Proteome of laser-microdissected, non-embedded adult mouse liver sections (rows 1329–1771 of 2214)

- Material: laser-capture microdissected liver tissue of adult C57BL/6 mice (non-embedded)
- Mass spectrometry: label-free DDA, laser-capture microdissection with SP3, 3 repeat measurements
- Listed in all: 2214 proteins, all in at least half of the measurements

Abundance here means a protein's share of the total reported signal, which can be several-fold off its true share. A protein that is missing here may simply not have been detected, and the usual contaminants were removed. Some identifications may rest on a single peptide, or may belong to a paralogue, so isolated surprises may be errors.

Gene name,Protein,Abundance (ppm),Found in
Larp4,La-related protein 4,70,3/3
P06330,Ig heavy chain V region AC38 205.12,70,3/3
Uba1y,Ubiquitin-like modifier-activating enzyme 1 Y,70,3/3
Ddi2,Protein DDI1 homolog 2,70,3/3
Cadm1,Cell adhesion molecule 1,70,3/3
Scly,Selenocysteine lyase,70,3/3
Cd81,CD81 antigen,70,2/3
F2,Prothrombin,70,3/3
Msn,Moesin,70,3/3
Cox5a,"Cytochrome c oxidase subunit 5A, mitochondrial",70,2/3
Acot8,Acyl-coenzyme A thioesterase 8,69,2/3
Csnk2a1,Casein kinase II subunit alpha,69,3/3
Flii,Protein flightless-1 homolog,69,3/3
Slc4a1,Band 3 anion transport protein,69,2/3
Qdpr,Dihydropteridine reductase,68,3/3
Eif3h,Eukaryotic translation initiation factor 3 subunit H,68,3/3
Ecpas,Proteasome adapter and scaffold protein ECM29,68,3/3
Atic,Bifunctional purine biosynthesis protein ATIC,68,3/3
Ddc,Aromatic-L-amino-acid decarboxylase,68,3/3
Tra2b,Transformer-2 protein homolog beta,68,3/3
Slc26a1,Sulfate anion transporter 1,68,3/3
Cisd3,"CDGSH iron-sulfur domain-containing protein 3, mitochondrial",67,3/3
Cirbp,Cold-inducible RNA-binding protein,67,3/3
Hnrnpdl,Heterogeneous nuclear ribonucleoprotein D-like,67,3/3
Pmm2,Phosphomannomutase 2,67,3/3
Supt16h,FACT complex subunit SPT16,67,3/3
Lpp,Lipoma-preferred partner homolog,67,3/3
Cse1l,Exportin-2,66,3/3
Fbll1,RNA 2'-O-methyltransferase FBLL1,66,2/3
Mrpl2,Large ribosomal subunit protein uL2m,66,3/3
Psmc4,26S proteasome regulatory subunit 6B,66,3/3
Adsl,Adenylosuccinate lyase,66,3/3
Echdc2,"Enoyl-CoA hydratase domain-containing protein 2, mitochondrial",66,3/3
Srsf10,Serine/arginine-rich splicing factor 10,66,3/3
Vwa5a,von Willebrand factor A domain-containing protein 5A,66,3/3
Pdk2,"[Pyruvate dehydrogenase (acetyl-transferring)] kinase isozyme 2, mitochondrial",66,3/3
Pdap1,28 kDa heat- and acid-stable phosphoprotein,66,3/3
Cars1,"Cysteine--tRNA ligase, cytoplasmic",66,2/3
Mtx1,Metaxin-1,66,3/3
Inhca,Inhibitor of carbonic anhydrase,65,3/3
Pitpnb,Phosphatidylinositol transfer protein beta isoform,65,3/3
Gsdmd,Gasdermin-D,65,3/3
Pdcd6ip,Programmed cell death 6-interacting protein,65,3/3
Gnb1,Guanine nucleotide-binding protein G(I)/G(S)/G(T) subunit beta-1,65,3/3
Ppid,Peptidyl-prolyl cis-trans isomerase D,65,3/3
Abhd6,Monoacylglycerol lipase ABHD6,65,3/3
Spcs2,Signal peptidase complex subunit 2,65,3/3
Pgls,6-phosphogluconolactonase,64,2/3
Prpf31,U4/U6 small nuclear ribonucleoprotein Prp31,64,2/3
Mcat,"Malonyl-CoA-acyl carrier protein transacylase, mitochondrial",64,3/3
Hsph1,Heat shock protein 105 kDa,64,3/3
Cops2,COP9 signalosome complex subunit 2,64,3/3
Nln,"Neurolysin, mitochondrial",64,2/3
H1-0,Histone H1.0,64,3/3
Cpsf6,Cleavage and polyadenylation specificity factor subunit 6,64,3/3
Slc47a1,Multidrug and toxin extrusion protein 1,64,3/3
Afdn,Afadin,63,3/3
Atp2b4,Plasma membrane calcium-transporting ATPase 4,63,3/3
Ilvbl,2-hydroxyacyl-CoA lyase 2,63,2/3
Dhdh,"Trans-1,2-dihydrobenzene-1,2-diol dehydrogenase",63,3/3
Stk38,Serine/threonine-protein kinase 38,63,2/3
Scfd1,Sec1 family domain-containing protein 1,62,3/3
Fbl,rRNA 2'-O-methyltransferase fibrillarin,62,3/3
Mrps7,Small ribosomal subunit protein uS7m,62,3/3
Clu,Clusterin,62,3/3
Rwdd1,RWD domain-containing protein 1,62,3/3
Slc16a2,Monocarboxylate transporter 8,61,3/3
Tm9sf3,Transmembrane 9 superfamily member 3,61,3/3
Top1,DNA topoisomerase 1,61,3/3
Paics,Bifunctional phosphoribosylaminoimidazole carboxylase/phosphoribosylaminoimidazole succinocarboxamide synthetase,61,3/3
Atp2b2,Plasma membrane calcium-transporting ATPase 2,61,3/3
Atp2b1,Plasma membrane calcium-transporting ATPase 1,61,3/3
Usp47,Ubiquitin carboxyl-terminal hydrolase 47,61,3/3
Pafah2,"Platelet-activating factor acetylhydrolase 2, cytoplasmic",61,3/3
Nup155,Nuclear pore complex protein Nup155,60,3/3
Alcam,CD166 antigen,60,3/3
Ddx3y,ATP-dependent RNA helicase DDX3Y,59,3/3
Rps15,Small ribosomal subunit protein uS19,59,3/3
Nampt,Nicotinamide phosphoribosyltransferase,59,3/3
Ostf1,Osteoclast-stimulating factor 1,59,3/3
Mrps2,Small ribosomal subunit protein uS2m,59,3/3
Kif5c,Kinesin heavy chain isoform 5C,59,3/3
Atp6v1c1,V-type proton ATPase subunit C 1,58,2/3
Abraxas2,BRISC complex subunit Abraxas 2,58,3/3
Ank3,Ankyrin-3,58,3/3
Shpk,Sedoheptulokinase,58,3/3
Tfam,"Transcription factor A, mitochondrial",58,2/3
Cope,Coatomer subunit epsilon,58,2/3
Nudt19,Acyl-coenzyme A diphosphatase NUDT19,58,3/3
Acnat1,Acyl-coenzyme A amino acid N-acyltransferase 1,58,3/3
Ipo7,Importin-7,58,3/3
Sntb1,Beta-1-syntrophin,58,3/3
Dnajc11,DnaJ homolog subfamily C member 11,58,3/3
Atp6v1h,V-type proton ATPase subunit H,58,3/3
Rsu1,Ras suppressor protein 1,58,3/3
Fam98a,Protein FAM98A,58,3/3
Rab8b,Ras-related protein Rab-8B,58,2/3
Ubap2l,Ubiquitin-associated protein 2-like,58,3/3
Hdgf,Hepatoma-derived growth factor,57,3/3
Epb41l5,Band 4.1-like protein 5,57,3/3
Dnajb4,DnaJ homolog subfamily B member 4,57,3/3
Snx6,Sorting nexin-6,57,3/3
Pdlim1,PDZ and LIM domain protein 1,57,3/3
Nsf,Vesicle-fusing ATPase,57,3/3
Son,Protein SON,57,3/3
Glrx3,Glutaredoxin-3,57,2/3
Rab21,Ras-related protein Rab-21,57,3/3
Pebp1,Phosphatidylethanolamine-binding protein 1,57,2/3
Ube2l3,Ubiquitin-conjugating enzyme E2 L3,57,2/3
Gnai3,Guanine nucleotide-binding protein G(i) subunit alpha-3,57,3/3
Sars1,"Serine--tRNA ligase, cytoplasmic",56,3/3
Tmem120a,Transmembrane protein 120A,56,3/3
Trim25,E3 ubiquitin/ISG15 ligase TRIM25,56,3/3
Apex1,DNA repair nuclease/redox regulator APEX1,56,3/3
Arf4,ADP-ribosylation factor 4,56,2/3
Eml4,Echinoderm microtubule-associated protein-like 4,56,3/3
Ap3b1,AP-3 complex subunit beta-1,56,3/3
Larp1,La-related protein 1,56,3/3
Ddx17,Probable ATP-dependent RNA helicase DDX17,55,2/3
Stt3b,Dolichyl-diphosphooligosaccharide--protein glycosyltransferase subunit STT3B,55,3/3
Araf,Serine/threonine-protein kinase A-Raf,55,3/3
Rnpep,Aminopeptidase B,55,3/3
Gps1,COP9 signalosome complex subunit 1,55,3/3
Abi1,Abl interactor 1,55,3/3
Prpf40a,Pre-mRNA-processing factor 40 homolog A,55,3/3
Polr2a,DNA-directed RNA polymerase II subunit RPB1,55,3/3
Ywhah,14-3-3 protein eta,55,2/3
Pnpla8,Calcium-independent phospholipase A2-gamma,55,2/3
Huwe1,E3 ubiquitin-protein ligase HUWE1,55,3/3
Mrps26,Small ribosomal subunit protein mS26,55,3/3
Psmd5,26S proteasome non-ATPase regulatory subunit 5,54,3/3
Cep290,Centrosomal protein of 290 kDa,54,2/3
Tial1,Nucleolysin TIAR,54,2/3
Uqcrq,Cytochrome b-c1 complex subunit 8,54,2/3
Clcc1,Chloride channel CLIC-like protein 1,54,3/3
Npepl1,Probable aminopeptidase NPEPL1,54,3/3
Hnrnpll,Heterogeneous nuclear ribonucleoprotein L-like,54,3/3
Abcf3,ATP-binding cassette sub-family F member 3,53,3/3
Gpd1l,Glycerol-3-phosphate dehydrogenase 1-like protein,53,2/3
Dnajc7,DnaJ homolog subfamily C member 7,53,3/3
Sp3,Transcription factor Sp3,53,3/3
Enpp1,Ectonucleotide pyrophosphatase/phosphodiesterase family member 1,53,3/3
Psme2,Proteasome activator complex subunit 2,53,2/3
Ndufs8,"NADH dehydrogenase [ubiquinone] iron-sulfur protein 8, mitochondrial",53,3/3
Hagh,"Hydroxyacylglutathione hydrolase, mitochondrial",53,3/3
Ahsg,Alpha-2-HS-glycoprotein,53,3/3
Agpat3,1-acyl-sn-glycerol-3-phosphate acyltransferase gamma,53,3/3
Lum,Lumican,52,3/3
Pdxdc1,Pyridoxal-dependent decarboxylase domain-containing protein 1,52,3/3
Serpinb1a,Leukocyte elastase inhibitor A,52,3/3
Pmpcb,Mitochondrial-processing peptidase subunit beta,52,3/3
Arl8b,ADP-ribosylation factor-like protein 8B,52,3/3
Ces2e,Pyrethroid hydrolase Ces2e,52,3/3
Gdi1,Rab GDP dissociation inhibitor alpha,52,3/3
Napa,Alpha-soluble NSF attachment protein,51,3/3
Nsfl1c,NSFL1 cofactor p47,51,3/3
Srsf4,Serine/arginine-rich splicing factor 4,51,3/3
Psma1,Proteasome subunit alpha type-1,51,3/3
Yars1,"Tyrosine--tRNA ligase, cytoplasmic",51,3/3
Rer1,Protein RER1,51,3/3
Afg3l2,Mitochondrial inner membrane m-AAA protease component AFG3L2,51,3/3
Galk1,Galactokinase,51,3/3
Sorbs3,Vinexin,51,3/3
Parva,Alpha-parvin,51,3/3
Aspdh,Aspartate dehydrogenase domain-containing protein,50,2/3
Abcg2,Broad substrate specificity ATP-binding cassette transporter ABCG2,50,2/3
Chd4,Chromodomain-helicase-DNA-binding protein 4,50,3/3
Cndp2,Cytosolic non-specific dipeptidase,50,3/3
Magi1,"Membrane-associated guanylate kinase, WW and PDZ domain-containing protein 1",50,3/3
Cnot1,CCR4-NOT transcription complex subunit 1,50,3/3
Mug2,Murinoglobulin-2,50,3/3
Xpnpep1,Xaa-Pro aminopeptidase 1,50,3/3
Rbp4,Retinol-binding protein 4,50,3/3
Stxbp3,Syntaxin-binding protein 3,50,3/3
Arf5,ADP-ribosylation factor 5,50,2/3
Fxr1,RNA-binding protein FXR1,50,3/3
Atg3,Ubiquitin-like-conjugating enzyme ATG3,50,3/3
Them4,Acyl-coenzyme A thioesterase THEM4,49,2/3
Dcaf11,DDB1- and CUL4-associated factor 11,49,3/3
Selenbp2,Selenium-binding protein 2,49,3/3
Lsr,Lipolysis-stimulated lipoprotein receptor,49,3/3
Abhd14b,Putative protein-lysine deacylase ABHD14B,49,3/3
Ap1m1,AP-1 complex subunit mu-1,49,3/3
Nolc1,Nucleolar and coiled-body phosphoprotein 1,49,2/3
Cdk5rap3,CDK5 regulatory subunit-associated protein 3,49,3/3
Abcb8,Mitochondrial potassium channel ATP-binding subunit,49,3/3
Fam98b,Protein FAM98B,49,3/3
Clic4,Chloride intracellular channel protein 4,49,3/3
Hsd3b7,3 beta-hydroxysteroid dehydrogenase type 7,49,2/3
Rai14,Ankycorbin,49,3/3
Sfxn2,Sideroflexin-2,49,2/3
Sart3,"Spliceosome associated factor 3, U4/U6 recycling protein",48,3/3
Sf3a3,Splicing factor 3A subunit 3,48,3/3
Serpinb6,Serpin B6,48,3/3
Zmpste24,CAAX prenyl protease 1 homolog,48,3/3
Cnpy2,Protein canopy homolog 2,48,3/3
Mov10,Putative helicase MOV-10,48,3/3
Arih2,E3 ubiquitin-protein ligase ARIH2,48,3/3
Serpina1e,Alpha-1-antitrypsin 1-5,48,2/3
Col18a1,Collagen alpha-1(XVIII) chain,48,3/3
Oxr1,Oxidation resistance protein 1,47,3/3
Flot2,Flotillin-2,47,3/3
Ndufc2,NADH dehydrogenase [ubiquinone] 1 subunit C2,47,3/3
Cdc42bpb,Serine/threonine-protein kinase MRCK beta,47,3/3
Adh4,All-trans-retinol dehydrogenase [NAD(+)] ADH4,47,3/3
Fhl1,Four and a half LIM domains protein 1,47,3/3
Elovl2,Very long chain fatty acid elongase 2,47,2/3
Apoo,MICOS complex subunit Mic26,47,2/3
Dglucy,"D-glutamate cyclase, mitochondrial",47,2/3
Dhfr,Dihydrofolate reductase,47,2/3
Amfr,E3 ubiquitin-protein ligase AMFR,47,3/3
Spag9,C-Jun-amino-terminal kinase-interacting protein 4,47,3/3
Ube2m,NEDD8-conjugating enzyme Ubc12,47,3/3
Eftud2,116 kDa U5 small nuclear ribonucleoprotein component,47,3/3
Agfg2,Arf-GAP domain and FG repeat-containing protein 2,46,2/3
Ddx19a,ATP-dependent RNA helicase DDX19A,46,2/3
Sqstm1,Sequestosome-1,46,3/3
Baiap2,BAR/IMD domain-containing adapter protein 2,46,3/3
Eva1a,Protein eva-1 homolog A,46,3/3
Top1mt,"DNA topoisomerase I, mitochondrial",46,3/3
Slc27a4,Long-chain fatty acid transport protein 4,46,3/3
Xrn2,5'-3' exoribonuclease 2,46,3/3
Ldah,Lipid droplet-associated hydrolase,46,3/3
Smc3,Structural maintenance of chromosomes protein 3,46,3/3
Gk2,Glycerol kinase 2,45,2/3
Plxnb2,Plexin-B2,45,3/3
Erlin1,Erlin-1,45,3/3
Mocos,Molybdenum cofactor sulfurase,45,2/3
Hykk,Hydroxylysine kinase,45,2/3
Erc1,ELKS/Rab6-interacting/CAST family member 1,45,3/3
Isoc2a,Isochorismatase domain-containing protein 2A,45,2/3
Baiap2l1,BAR/IMD domain-containing adapter protein 2-like 1,45,3/3
Bche,Cholinesterase,45,3/3
Diaph1,Protein diaphanous homolog 1,45,2/3
Pdcd4,Programmed cell death protein 4,45,3/3
Agfg1,Arf-GAP domain and FG repeat-containing protein 1,45,3/3
Ap2s1,AP-2 complex subunit sigma,45,2/3
Pnpt1,"Polyribonucleotide nucleotidyltransferase 1, mitochondrial",45,3/3
Ddx46,Probable ATP-dependent RNA helicase DDX46,44,3/3
Eif3m,Eukaryotic translation initiation factor 3 subunit M,44,3/3
Parp1,Poly [ADP-ribose] polymerase 1,44,3/3
Cops7a,COP9 signalosome complex subunit 7a,44,3/3
Manf,Mesencephalic astrocyte-derived neurotrophic factor,44,2/3
Kpnb1,Importin subunit beta-1,44,3/3
Slc35d1,Nucleotide sugar transporter SLC35D1,44,3/3
Cgn,Cingulin,44,3/3
Capza1,F-actin-capping protein subunit alpha-1,43,3/3
Mrpl22,Large ribosomal subunit protein uL22m,43,3/3
Dmd,Dystrophin,43,3/3
Lin7c,Protein lin-7 homolog C,43,3/3
Inf2,Inverted formin-2,43,3/3
Arpc3,Actin-related protein 2/3 complex subunit 3,43,2/3
Xrcc6,X-ray repair cross-complementing protein 6,43,3/3
Wasl,Actin nucleation-promoting factor WASL,43,3/3
Fdxr,"NADPH:adrenodoxin oxidoreductase, mitochondrial",43,3/3
Pafah1b1,Platelet-activating factor acetylhydrolase IB subunit beta,43,3/3
Cpne3,Copine-3,43,3/3
Ddx3x,ATP-dependent RNA helicase DDX3X,43,3/3
Tor1aip2,Torsin-1A-interacting protein 2,42,3/3
C5,Complement C5,42,3/3
Snx3,Sorting nexin-3,42,3/3
Acbd3,Golgi resident protein GCP60,42,3/3
Bag3,BAG family molecular chaperone regulator 3,42,3/3
Rhot1,Mitochondrial Rho GTPase 1,42,3/3
Tapt1,Transmembrane anterior posterior transformation protein 1,42,3/3
Alas1,"5-aminolevulinate synthase, non-specific, mitochondrial",42,3/3
Gpld1,Phosphatidylinositol-glycan-specific phospholipase D,42,3/3
Hp,Haptoglobin,42,2/3
Trim23,E3 ubiquitin-protein ligase TRIM23,42,2/3
Sigmar1,Sigma non-opioid intracellular receptor 1,42,2/3
Auh,"Methylglutaconyl-CoA hydratase, mitochondrial",42,2/3
Slc43a3,Equilibrative nucleobase transporter 1,42,2/3
Faf2,FAS-associated factor 2,42,2/3
Top2a,DNA topoisomerase 2-alpha,42,3/3
Tsg101,Tumor susceptibility gene 101 protein,41,3/3
Smc1a,Structural maintenance of chromosomes protein 1A,41,3/3
Slc6a13,Sodium- and chloride-dependent GABA transporter 2,41,3/3
Rab10,Ras-related protein Rab-10,41,3/3
Sec23ip,SEC23-interacting protein,41,2/3
Coq3,"Ubiquinone biosynthesis O-methyltransferase, mitochondrial",41,2/3
Fkbp11,Peptidyl-prolyl cis-trans isomerase FKBP11,41,2/3
Tln2,Talin-2,41,3/3
Rmdn1,Regulator of microtubule dynamics protein 1,41,2/3
Bop1,Ribosome biogenesis protein BOP1,41,2/3
Ambp,Protein AMBP,41,2/3
Coro7,Coronin-7,41,3/3
Qars1,Glutamine--tRNA ligase,41,3/3
Vim,Vimentin,41,3/3
Safb,Scaffold attachment factor B1,41,3/3
Npepps,Puromycin-sensitive aminopeptidase,41,2/3
Afmid,Kynurenine formamidase,41,3/3
Ppp2r2c,Serine/threonine-protein phosphatase 2A 55 kDa regulatory subunit B gamma isoform,41,2/3
Hbs1l,HBS1-like protein,40,3/3
Mrrf,"Ribosome-recycling factor, mitochondrial",40,3/3
Mtco2,Cytochrome c oxidase subunit 2,40,3/3
Erlin2,Erlin-2,40,3/3
Cpne4,Copine-4,40,2/3
Larp4b,La-related protein 4B,40,3/3
Prps1,Ribose-phosphate pyrophosphokinase 1,40,2/3
Septin2,Septin-2,40,3/3
Prmt1,Protein arginine N-methyltransferase 1,40,3/3
Map4,Microtubule-associated protein 4,40,3/3
Ssrp1,FACT complex subunit SSRP1,40,2/3
Skp1,S-phase kinase-associated protein 1,40,2/3
Prpsap2,Phosphoribosyl pyrophosphate synthase-associated protein 2,40,2/3
Ctsb,Cathepsin B,39,3/3
Nap1l4,Nucleosome assembly protein 1-like 4,39,3/3
Scd2,Stearoyl-CoA desaturase 2,39,2/3
Farp1,"FERM, ARHGEF and pleckstrin domain-containing protein 1",39,3/3
Cops3,COP9 signalosome complex subunit 3,39,2/3
Iqgap1,Ras GTPase-activating-like protein IQGAP1,39,2/3
Slc67a1,Solute carrier family 22 member 18,39,3/3
Rab8a,Ras-related protein Rab-8A,39,2/3
Apoc3,Apolipoprotein C-III,39,2/3
Sphk2,Sphingosine kinase 2,38,3/3
Fabp5,Fatty acid-binding protein 5,38,2/3
Znf638,Zinc finger protein 638,38,3/3
Eif4g2,Eukaryotic translation initiation factor 4 gamma 2,38,3/3
Mrps5,Small ribosomal subunit protein uS5m,38,3/3
Dnm2,Dynamin-2,38,3/3
Txnl1,Thioredoxin-like protein 1,38,3/3
Hcfc1,Host cell factor 1,38,2/3
Dnm1l,Dynamin-1-like protein,38,3/3
Lpgat1,Acyl-CoA:lysophosphatidylglycerol acyltransferase 1,38,2/3
Eif2b2,Translation initiation factor eIF2B subunit beta,38,2/3
Rtn4ip1,"NAD(P)H oxidoreductase RTN4IP1, mitochondrial",38,2/3
Ndufb5,"NADH dehydrogenase [ubiquinone] 1 beta subcomplex subunit 5, mitochondrial",38,2/3
Sf1,Splicing factor 1,38,3/3
Nat2,Arylamine N-acetyltransferase 2,37,2/3
Ppp6r3,Serine/threonine-protein phosphatase 6 regulatory subunit 3,37,3/3
Sar1a,Small COPII coat GTPase SAR1A,37,2/3
Denr,Density-regulated protein,37,2/3
F11r,Junctional adhesion molecule A,37,3/3
Pak2,Serine/threonine-protein kinase PAK 2,37,3/3
Abcd1,ATP-binding cassette sub-family D member 1,37,3/3
Smap1,Stromal membrane-associated protein 1,37,2/3
Acsl4,Long-chain-fatty-acid--CoA ligase 4,37,2/3
Dpm1,Dolichol-phosphate mannosyltransferase subunit 1,37,2/3
Septin11,Septin-11,37,3/3
Gnas,Guanine nucleotide-binding protein G(s) subunit alpha isoforms short,37,2/3
H1-4,Histone H1.4,37,2/3
Sorbs1,Sorbin and SH3 domain-containing protein 1,37,3/3
Sugct,Succinyl-CoA:glutarate CoA-transferase,36,2/3
Cnn3,Calponin-3,36,3/3
Tbc1d15,TBC1 domain family member 15,36,3/3
Pbld2,Phenazine biosynthesis-like domain-containing protein 2,36,2/3
Tinagl1,Tubulointerstitial nephritis antigen-like,36,3/3
Atp11a,Phospholipid-transporting ATPase IH,36,2/3
Mrpl19,Large ribosomal subunit protein bL19m,36,2/3
Rab18,Ras-related protein Rab-18,36,2/3
Dbnl,Drebrin-like protein,36,3/3
Myo6,Unconventional myosin-VI,36,3/3
Zc3h18,Zinc finger CCCH domain-containing protein 18,36,3/3
Odr4,Protein odr-4 homolog,36,2/3
Pxn,Paxillin,36,2/3
Cask,Peripheral plasma membrane protein CASK,36,3/3
Fmo2,Dimethylaniline monooxygenase [N-oxide-forming] 2,36,3/3
Slc22a1,Solute carrier family 22 member 1,35,3/3
Abi2,Abl interactor 2,35,2/3
Tfr2,Transferrin receptor protein 2,35,2/3
Eif2b4,Translation initiation factor eIF2B subunit delta,35,3/3
Wwp1,NEDD4-like E3 ubiquitin-protein ligase WWP1,35,3/3
Fxyd1,Phospholemman,35,2/3
Scarb1,Scavenger receptor class B member 1,34,3/3
Cdkn2aip,CDKN2A-interacting protein,34,3/3
Tbrg4,FAST kinase domain-containing protein 4,34,2/3
Dpysl2,Dihydropyrimidinase-related protein 2,34,3/3
Kctd12,BTB/POZ domain-containing protein KCTD12,34,3/3
Stx4,Syntaxin-4,34,2/3
Gfpt1,Glutamine--fructose-6-phosphate aminotransferase [isomerizing] 1,34,3/3
Dusp3,Dual specificity protein phosphatase 3,34,3/3
Arhgef1,Rho guanine nucleotide exchange factor 1,34,2/3
Rtn4,Reticulon-4,34,2/3
Fbxo22,F-box only protein 22,34,3/3
Stx5,Syntaxin-5,34,2/3
Selenoo,"Protein adenylyltransferase SelO, mitochondrial",34,3/3
Esyt1,Extended synaptotagmin-1,34,3/3
Numa1,Nuclear mitotic apparatus protein 1,33,3/3
Pgam1,Phosphoglycerate mutase 1,33,3/3
Rbm10,RNA-binding protein 10,33,3/3
Dnajb12,DnaJ homolog subfamily B member 12,33,3/3
Rbbp4,Histone-binding protein RBBP4,33,3/3
Als2,Alsin,33,3/3
Abhd12,Lysophosphatidylserine lipase ABHD12,33,2/3
Scrn3,Secernin-3,33,3/3
Washc2,WASH complex subunit 2,33,3/3
Poldip2,Polymerase delta-interacting protein 2,33,2/3
Pon2,Serum paraoxonase/arylesterase 2,33,2/3
Tecr,Very-long-chain enoyl-CoA reductase,33,2/3
Atp6v1g1,V-type proton ATPase subunit G 1,33,3/3
Tns2,Tensin-2,33,3/3
Sec11a,Signal peptidase complex catalytic subunit SEC11A,32,2/3
Gusb,Beta-glucuronidase,32,2/3
Ppip5k2,Inositol hexakisphosphate and diphosphoinositol-pentakisphosphate kinase 2,32,2/3
Mta2,Metastasis-associated protein MTA2,32,3/3
Ndufb6,NADH dehydrogenase [ubiquinone] 1 beta subcomplex subunit 6,32,2/3
Ilf2,Interleukin enhancer-binding factor 2,32,2/3
Spr,Sepiapterin reductase,32,3/3
Zhx3,Zinc fingers and homeoboxes protein 3,32,3/3
Ruvbl2,RuvB-like 2,32,2/3
Cul1,Cullin-1,32,3/3
Pspc1,Paraspeckle component 1,32,2/3
Mfn2,Mitofusin-2,32,3/3
Rapgef4,Rap guanine nucleotide exchange factor 4,32,3/3
Snrpd2,Small nuclear ribonucleoprotein Sm D2,32,3/3
Nhlrc2,NHL repeat-containing protein 2,32,3/3
Prkaa2,5'-AMP-activated protein kinase catalytic subunit alpha-2,32,3/3
Ube2v1,Ubiquitin-conjugating enzyme E2 variant 1,32,2/3
Eif4a2,Eukaryotic initiation factor 4A-II,31,3/3
Gimap4,GTPase IMAP family member 4,31,3/3
Chmp4b,Charged multivesicular body protein 4b,31,3/3
Sltm,SAFB-like transcription modulator,31,3/3
Efl1,Elongation factor-like GTPase 1,31,3/3
Polr2b,DNA-directed RNA polymerase II subunit RPB2,31,3/3
Gk,Glycerol kinase,31,2/3
Hic2,Hypermethylated in cancer 2 protein,31,2/3
Zc3hav1,Zinc finger CCCH-type antiviral protein 1,31,3/3
Vps4b,Vacuolar protein sorting-associated protein 4B,31,3/3
Ccar2,Cell cycle and apoptosis regulator protein 2,31,3/3
Pi4ka,Phosphatidylinositol 4-kinase alpha,31,3/3
Nmi,N-myc-interactor,31,3/3
Urod,Uroporphyrinogen decarboxylase,31,3/3
Ero1b,ERO1-like protein beta,31,3/3
Msra,Mitochondrial peptide methionine sulfoxide reductase,31,2/3
Sorbs2,Sorbin and SH3 domain-containing protein 2,31,3/3
Gba1,Lysosomal acid glucosylceramidase,31,2/3
Echdc1,Ethylmalonyl-CoA decarboxylase,31,2/3
Yy1,Transcriptional repressor protein YY1,30,3/3
Epb41l2,Band 4.1-like protein 2,30,3/3
Usp24,Ubiquitin carboxyl-terminal hydrolase 24,30,2/3
Dag1,Dystroglycan 1,30,3/3
Acnat2,Acyl-coenzyme A amino acid N-acyltransferase 2,30,3/3
Gsn,Gelsolin,30,3/3
Dis3,Exosome complex exonuclease RRP44,30,3/3
Dcn,Decorin,30,3/3
Bmp2k,BMP-2-inducible protein kinase,30,2/3
Mtus1,Microtubule-associated tumor suppressor 1 homolog,30,3/3
Acad10,Acyl-CoA dehydrogenase family member 10,30,2/3
Sult1b1,Sulfotransferase 1B1,30,2/3
Sec16b,Protein transport protein Sec16B,30,2/3
Tmx2,Thioredoxin-related transmembrane protein 2,30,3/3
Prp4k,Serine/threonine-protein kinase PRP4 homolog,30,2/3
Itga5,Integrin alpha-5,30,2/3